# xthA (Exodeoxyribonuclease III), Pseudomonas putida [Q88IV9]

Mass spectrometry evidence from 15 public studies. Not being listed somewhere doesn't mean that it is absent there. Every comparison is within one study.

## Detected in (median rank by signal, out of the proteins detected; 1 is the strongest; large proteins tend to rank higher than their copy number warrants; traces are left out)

  cultured cells | rank 870 of 2000 (15 studies, middle half 800 to 940)

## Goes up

  CRISPRi of PP_0812, PP_0815 vs control strain [Pseudomonas putida KT2440 isoprenol-producing CRISPRi strains]: 3.2× (n=3)
  CRISPRi PP_0368+PP_0751+PP_0812 vs control strain [Pseudomonas putida KT2440 CRISPRi strains engineered for isoprenol production]: 1.5× (n=3)

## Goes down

  acetate vs glucose as carbon source [Pseudomonas putida KT2440 wild-type strain cultures]: 1.8× (n=3)